PC 26:0_18:1

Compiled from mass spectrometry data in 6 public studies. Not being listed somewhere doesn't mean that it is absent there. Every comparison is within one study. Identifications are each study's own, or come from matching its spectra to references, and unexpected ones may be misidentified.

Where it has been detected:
• ear skin (Mus musculus) — 2 studies
• A549 cells (Homo sapiens) — 1 study
• A549 cells (Homo sapiens with Rickettsia parkeri) — 1 study
• HCT116 spheroids (Homo sapiens) — 1 study
• HT-29 spheroids (Homo sapiens) — 1 study
• MIA PaCa-2 cells (Homo sapiens) — 1 study
• RCC4 cells (Homo sapiens) — 1 study
• brain (Mus musculus) — 1 study

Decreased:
• Spade vs wild type at 10 weeks [ear skin of mice at 10 weeks of age]: 1.6× (n=3)